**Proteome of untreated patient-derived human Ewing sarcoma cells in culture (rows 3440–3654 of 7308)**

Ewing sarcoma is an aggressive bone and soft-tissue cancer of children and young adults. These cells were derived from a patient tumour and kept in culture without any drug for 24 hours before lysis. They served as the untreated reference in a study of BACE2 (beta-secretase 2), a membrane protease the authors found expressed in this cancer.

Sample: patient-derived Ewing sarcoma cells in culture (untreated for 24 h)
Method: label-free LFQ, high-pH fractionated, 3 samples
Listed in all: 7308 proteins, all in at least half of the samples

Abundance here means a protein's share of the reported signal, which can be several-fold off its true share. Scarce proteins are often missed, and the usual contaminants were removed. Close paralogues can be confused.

3440. CHCHD2/CHCHD2P9 (Coiled-coil-helix-coiled-coil-helix domain-containing protein 2) | 20 ppm
3441. RCOR1 (REST corepressor 1) | 20 ppm
3442. LGR5 (Leucine-rich repeat-containing G-protein coupled receptor 5) | 20 ppm
3443. GYG1 (Glycogenin-1) | 20 ppm
3444. NUBP2 (Cytosolic Fe-S cluster assembly factor NUBP2) | 20 ppm
3445. DLG1 (Disks large homolog 1) | 20 ppm
3446. PCNX1 (Pecanex-like protein 1) | 20 ppm
3447. GNG10 (Guanine nucleotide-binding protein G(I)/G(S)/G(O) subunit gamma-10) | 20 ppm
3448. CAMSAP2 (Calmodulin-regulated spectrin-associated protein 2) | 20 ppm
3449. MED1 (Mediator of RNA polymerase II transcription subunit 1) | 20 ppm
3450. DCP1B (mRNA-decapping enzyme 1B) | 20 ppm
3451. LRIG2 (Leucine-rich repeats and immunoglobulin-like domains protein 2) | 20 ppm
3452. DNAJB2 (DnaJ homolog subfamily B member 2) | 20 ppm
3453. BMPR1A (Bone morphogenetic protein receptor type-1A) | 20 ppm
3454. METTL13 (eEF1A lysine and N-terminal methyltransferase) | 20 ppm
3455. GMPPB (Mannose-1-phosphate guanylyltransferase catalytic subunit beta) | 20 ppm
3456. TBC1D24 (TBC1 domain family member 24) | 20 ppm
3457. MRPL1 (Large ribosomal subunit protein uL1m) | 20 ppm
3458. PCIF1 (mRNA (2'-O-methyladenosine-N(6)-)-methyltransferase) | 20 ppm
3459. PPP1R18 (Phostensin) | 20 ppm
3460. NOP14 (Nucleolar protein 14) | 20 ppm
3461. FTO (Alpha-ketoglutarate-dependent dioxygenase FTO) | 20 ppm
3462. CSNK1A1/CSNK1A1L (Casein kinase I isoform alpha) | 20 ppm
3463. NEFH (Neurofilament heavy polypeptide) | 20 ppm
3464. H1-4 (Histone H1.4) | 20 ppm
3465. PI4KB (Phosphatidylinositol 4-kinase beta) | 20 ppm
3466. MBD2 (Methyl-CpG-binding domain protein 2) | 20 ppm
3467. TRAPPC4 (Trafficking protein particle complex subunit 4) | 20 ppm
3468. DCTN6 (Dynactin subunit 6) | 20 ppm
3469. CDC23 (Cell division cycle protein 23 homolog) | 20 ppm
3470. TMT1A (Thiol S-methyltransferase TMT1A) | 20 ppm
3471. LEO1 (RNA polymerase-associated protein LEO1) | 20 ppm
3472. EMC8 (ER membrane protein complex subunit 8) | 20 ppm
3473. AAMDC (Mth938 domain-containing protein) | 20 ppm
3474. LRRC57 (Leucine-rich repeat-containing protein 57) | 20 ppm
3475. RSBN1 (Lysine-specific demethylase 9) | 20 ppm
3476. KNSTRN (Small kinetochore-associated protein) | 20 ppm
3477. RTF2 (Replication termination factor 2) | 20 ppm
3478. NOLC1 (Nucleolar and coiled-body phosphoprotein 1) | 20 ppm
3479. COPS7A (COP9 signalosome complex subunit 7a) | 19 ppm
3480. DNPH1 (5-hydroxymethyl-dUMP N-hydrolase) | 19 ppm
3481. TATDN1 (Deoxyribonuclease TATDN1) | 19 ppm
3482. DNAJB6 (DnaJ homolog subfamily B member 6) | 19 ppm
3483. UBL7 (Ubiquitin-like protein 7) | 19 ppm
3484. MTX3 (Metaxin-3) | 19 ppm
3485. GXYLT1 (Glucoside xylosyltransferase 1) | 19 ppm
3486. FASTKD2 (FAST kinase domain-containing protein 2, mitochondrial) | 19 ppm
3487. WDR45B (WD repeat domain phosphoinositide-interacting protein 3) | 19 ppm
3488. CHAF1B (Chromatin assembly factor 1 subunit B) | 19 ppm
3489. NOP16 (Nucleolar protein 16) | 19 ppm
3490. CHTF18 (Chromosome transmission fidelity protein 18 homolog) | 19 ppm
3491. ORC2 (Origin recognition complex subunit 2) | 19 ppm
3492. ATP6AP2 (Renin receptor) | 19 ppm
3493. MORF4L1 (Mortality factor 4-like protein 1) | 19 ppm
3494. PHACTR4 (Phosphatase and actin regulator 4) | 19 ppm
3495. NOB1 (RNA-binding protein NOB1) | 19 ppm
3496. MARCKS (Myristoylated alanine-rich C-kinase substrate) | 19 ppm
3497. ZC3H7B (Zinc finger CCCH domain-containing protein 7B) | 19 ppm
3498. PDE4D (3',5'-cyclic-AMP phosphodiesterase 4D) | 19 ppm
3499. TUT4 (Terminal uridylyltransferase 4) | 19 ppm
3500. CDC40 (Pre-mRNA-processing factor 17) | 19 ppm
3501. WASHC3 (WASH complex subunit 3) | 19 ppm
3502. MGME1 (Mitochondrial genome maintenance exonuclease 1) | 19 ppm
3503. HDAC3 (Histone deacetylase 3) | 19 ppm
3504. WDR74 (WD repeat-containing protein 74) | 19 ppm
3505. RNF149 (E3 ubiquitin-protein ligase RNF149) | 19 ppm
3506. WDR7 (WD repeat-containing protein 7) | 19 ppm
3507. RELL1 (RELT-like protein 1) | 19 ppm
3508. PIK3CA (Phosphatidylinositol 4,5-bisphosphate 3-kinase catalytic subunit alpha isoform) | 19 ppm
3509. FNTB (Protein farnesyltransferase subunit beta) | 19 ppm
3510. GSDMD (Gasdermin-D) | 19 ppm
3511. ANXA11 (Annexin A11) | 19 ppm
3512. TTC9C (Tetratricopeptide repeat protein 9C) | 19 ppm
3513. NT5C (5'(3')-deoxyribonucleotidase, cytosolic type) | 19 ppm
3514. PRMT3 (Protein arginine N-methyltransferase 3) | 19 ppm
3515. NACC1 (Nucleus accumbens-associated protein 1) | 19 ppm
3516. INPP4B (Inositol polyphosphate 4-phosphatase type II) | 19 ppm
3517. PIP4P1 (Type 1 phosphatidylinositol 4,5-bisphosphate 4-phosphatase) | 19 ppm
3518. ENO3 (Beta-enolase) | 19 ppm
3519. NUDT16L1 (Tudor-interacting repair regulator protein) | 19 ppm
3520. STRBP (Spermatid perinuclear RNA-binding protein) | 19 ppm
3521. CCNH (Cyclin-H) | 19 ppm
3522. KEAP1 (Kelch-like ECH-associated protein 1) | 19 ppm
3523. PIK3C2A (Phosphatidylinositol 4-phosphate 3-kinase C2 domain-containing subunit alpha) | 19 ppm
3524. UTP25 (U3 small nucleolar RNA-associated protein 25 homolog) | 19 ppm
3525. CCNK (Cyclin-K) | 19 ppm
3526. TIGAR (Fructose-2,6-bisphosphatase TIGAR) | 19 ppm
3527. FKBP14 (Peptidyl-prolyl cis-trans isomerase FKBP14) | 19 ppm
3528. KLC4 (Kinesin light chain 4) | 19 ppm
3529. DNMT3A (DNA (cytosine-5)-methyltransferase 3A) | 19 ppm
3530. HPF1 (Histone PARylation factor 1) | 19 ppm
3531. ITPR3 (Inositol 1,4,5-trisphosphate-gated calcium channel ITPR3) | 19 ppm
3532. MRPL10 (Large ribosomal subunit protein uL10m) | 19 ppm
3533. MT2A/MT1G/MT1M (Metallothionein-2) | 19 ppm, found in 2 of 3
3534. PHF10 (PHD finger protein 10) | 19 ppm
3535. HERC2 (E3 ubiquitin-protein ligase HERC2) | 19 ppm
3536. HERC4 (Probable E3 ubiquitin-protein ligase HERC4) | 19 ppm
3537. CC2D1A (Coiled-coil and C2 domain-containing protein 1A) | 19 ppm
3538. UTP15 (U3 small nucleolar RNA-associated protein 15 homolog) | 19 ppm
3539. TOMM20 (Mitochondrial import receptor subunit TOM20 homolog) | 19 ppm
3540. ABRAXAS2 (BRISC complex subunit Abraxas 2) | 19 ppm
3541. STARD13 (StAR-related lipid transfer protein 13) | 19 ppm
3542. VPS8 (Vacuolar protein sorting-associated protein 8 homolog) | 19 ppm
3543. LYAR (Cell growth-regulating nucleolar protein) | 19 ppm
3544. SERF2 (Small EDRK-rich factor 2) | 19 ppm
3545. CLVS2 (Clavesin-2) | 19 ppm
3546. BAZ2A (Bromodomain adjacent to zinc finger domain protein 2A) | 19 ppm
3547. YIPF3 (Protein YIPF3) | 19 ppm
3548. IMP3 (U3 small nucleolar ribonucleoprotein protein IMP3) | 19 ppm
3549. EIF1AD (Probable RNA-binding protein EIF1AD) | 19 ppm
3550. IMP4 (U3 small nucleolar ribonucleoprotein protein IMP4) | 19 ppm
3551. DCP1A (mRNA-decapping enzyme 1A) | 19 ppm
3552. FYCO1 (FYVE and coiled-coil domain-containing protein 1) | 19 ppm
3553. XPO4 (Exportin-4) | 19 ppm
3554. TRMT61A (tRNA (adenine(58)-N(1))-methyltransferase catalytic subunit TRMT61A) | 19 ppm
3555. PRIM1 (DNA primase small subunit) | 19 ppm
3556. CERS2 (Ceramide synthase 2) | 19 ppm
3557. RBM45 (RNA-binding protein 45) | 19 ppm
3558. TMEM185B (Transmembrane protein 185B) | 19 ppm
3559. RPP30 (Ribonuclease P protein subunit p30) | 19 ppm
3560. LYPLAL1 (Lysophospholipase-like protein 1) | 19 ppm
3561. STX6 (Syntaxin-6) | 19 ppm
3562. EHBP1L1 (EH domain-binding protein 1-like protein 1) | 19 ppm
3563. TMEM11 (Transmembrane protein 11, mitochondrial) | 19 ppm
3564. BCAS3 (BCAS3 microtubule associated cell migration factor) | 19 ppm
3565. KSR1 (Kinase suppressor of Ras 1) | 19 ppm
3566. TENM1 (Teneurin-1) | 19 ppm
3567. CAMSAP1 (Calmodulin-regulated spectrin-associated protein 1) | 19 ppm
3568. NEMF (Ribosome quality control complex subunit NEMF) | 19 ppm
3569. OCIAD2 (OCIA domain-containing protein 2) | 19 ppm
3570. OAS1 (2'-5'-oligoadenylate synthase 1) | 19 ppm
3571. TTC13 (Tetratricopeptide repeat protein 13) | 19 ppm
3572. TJAP1 (Tight junction-associated protein 1) | 19 ppm
3573. RAB9A (Ras-related protein Rab-9A) | 19 ppm
3574. ZBTB11 (Zinc finger and BTB domain-containing protein 11) | 19 ppm
3575. TMF1 (TATA element modulatory factor) | 19 ppm
3576. L2HGDH (L-2-hydroxyglutarate dehydrogenase, mitochondrial) | 19 ppm
3577. PCNT (Pericentrin) | 18 ppm
3578. KIAA1191 (Putative monooxygenase p33MONOX) | 18 ppm
3579. MTX1 (Metaxin-1) | 18 ppm
3580. MRPL18 (Large ribosomal subunit protein uL18m) | 18 ppm
3581. TOX4 (TOX high mobility group box family member 4) | 18 ppm
3582. NARF (Nuclear prelamin A recognition factor) | 18 ppm
3583. ZC3HC1 (Zinc finger C3HC-type protein 1) | 18 ppm
3584. SLC35F6 (Solute carrier family 35 member F6) | 18 ppm
3585. MRPS18B (Small ribosomal subunit protein mS40) | 18 ppm
3586. SAMD9 (Sterile alpha motif domain-containing protein 9) | 18 ppm
3587. GABPA (GA-binding protein alpha chain) | 18 ppm
3588. PAK4 (Serine/threonine-protein kinase PAK 4) | 18 ppm
3589. LPP (Lipoma-preferred partner) | 18 ppm
3590. COG1 (Conserved oligomeric Golgi complex subunit 1) | 18 ppm
3591. KIFBP (KIF-binding protein) | 18 ppm
3592. CLIP2 (CAP-Gly domain-containing linker protein 2) | 18 ppm
3593. MCCC1 (Methylcrotonoyl-CoA carboxylase subunit alpha, mitochondrial) | 18 ppm
3594. TRAPPC12 (Trafficking protein particle complex subunit 12) | 18 ppm
3595. METTL3 (N(6)-adenosine-methyltransferase catalytic subunit METTL3) | 18 ppm
3596. PPP2R5E (Serine/threonine-protein phosphatase 2A 56 kDa regulatory subunit epsilon isoform) | 18 ppm
3597. FAP (Prolyl endopeptidase FAP) | 18 ppm
3598. NR2C2AP (Nuclear receptor 2C2-associated protein) | 18 ppm
3599. NUDT15 (Nucleotide triphosphate diphosphatase NUDT15) | 18 ppm
3600. HEATR5B (HEAT repeat-containing protein 5B) | 18 ppm
3601. SVIL (Supervillin) | 18 ppm
3602. PREPL (Prolyl endopeptidase-like) | 18 ppm
3603. RPUSD2 (Pseudouridylate synthase RPUSD2) | 18 ppm
3604. TMA7/TMA7B (Translation machinery-associated protein 7) | 18 ppm
3605. UVSSA (UV-stimulated scaffold protein A) | 18 ppm
3606. POLR2D (DNA-directed RNA polymerase II subunit RPB4) | 18 ppm
3607. FKBP7 (Peptidyl-prolyl cis-trans isomerase FKBP7) | 18 ppm
3608. NDUFB3 (NADH dehydrogenase [ubiquinone] 1 beta subcomplex subunit 3) | 18 ppm
3609. CSNK1G3 (Casein kinase I isoform gamma-3) | 18 ppm
3610. TOE1 (Target of EGR1 protein 1) | 18 ppm
3611. PPIG (Peptidyl-prolyl cis-trans isomerase G) | 18 ppm
3612. COPS8 (COP9 signalosome complex subunit 8) | 18 ppm
3613. RAB22A (Ras-related protein Rab-22A) | 18 ppm
3614. SCOC (Short coiled-coil protein) | 18 ppm
3615. MSRB3 (Peptide-methionine (R)-S-oxide reductase) | 18 ppm
3616. LOC400499 (Vitellogenin domain-containing protein) | 18 ppm
3617. CWF19L2 (CWF19-like protein 2) | 18 ppm
3618. DCTN4 (Dynactin subunit 4) | 18 ppm
3619. SIAE (Sialate O-acetylesterase) | 18 ppm
3620. ZGPAT (Zinc finger CCCH-type with G patch domain-containing protein) | 18 ppm
3621. TRIP10 (Cdc42-interacting protein 4) | 18 ppm
3622. CTDP1 (RNA polymerase II subunit A C-terminal domain phosphatase) | 18 ppm
3623. NPM3 (Nucleoplasmin-3) | 18 ppm
3624. RHOT2 (Mitochondrial Rho GTPase 2) | 18 ppm
3625. LCMT1 (Leucine carboxyl methyltransferase 1) | 18 ppm
3626. PPP1R9A (Neurabin-1) | 18 ppm
3627. EIF2D (Eukaryotic translation initiation factor 2D) | 18 ppm
3628. PALS1 (Protein PALS1) | 18 ppm
3629. BTN2A1 (Butyrophilin subfamily 2 member A1) | 18 ppm
3630. UFSP2 (Ufm1-specific protease 2) | 18 ppm
3631. TMCO1 (Calcium load-activated calcium channel) | 18 ppm
3632. NGDN (Neuroguidin) | 18 ppm
3633. MRPS18A (Large ribosomal subunit protein mL66) | 18 ppm
3634. AFAP1 (Actin filament-associated protein 1) | 18 ppm
3635. CSNK1D (Casein kinase I isoform delta) | 18 ppm
3636. C11orf68 (UPF0696 protein C11orf68) | 18 ppm
3637. ZMAT2 (Zinc finger matrin-type protein 2) | 18 ppm
3638. TNRC6B (Trinucleotide repeat-containing gene 6B protein) | 18 ppm
3639. AARSD1 (Alanyl-tRNA editing protein Aarsd1) | 18 ppm
3640. TRMT1L (tRNA (guanine(27)-N(2))-dimethyltransferase) | 18 ppm
3641. AHCYL2 (Adenosylhomocysteinase 3) | 18 ppm
3642. TOMM5 (Mitochondrial import receptor subunit TOM5 homolog) | 18 ppm
3643. IREB2 (Iron-responsive element-binding protein 2) | 18 ppm
3644. PRRC2B (Protein PRRC2B) | 18 ppm
3645. KIF3B (Kinesin-like protein KIF3B) | 18 ppm
3646. FBXO3 (F-box only protein 3) | 18 ppm
3647. SACM1L (Phosphatidylinositol-3-phosphatase SAC1) | 18 ppm
3648. ERCC2 (General transcription and DNA repair factor IIH helicase subunit XPD) | 18 ppm
3649. CHD8 (Chromodomain-helicase-DNA-binding protein 8) | 18 ppm
3650. AKAP7 (A-kinase anchor protein 7 isoform gamma) | 18 ppm
3651. NSD2 (Histone-lysine N-methyltransferase NSD2) | 18 ppm
3652. SPG21 (Maspardin) | 18 ppm
3653. SLC12A2 (Solute carrier family 12 member 2) | 18 ppm
3654. GLYR1 (Cytokine-like nuclear factor N-PAC) | 18 ppm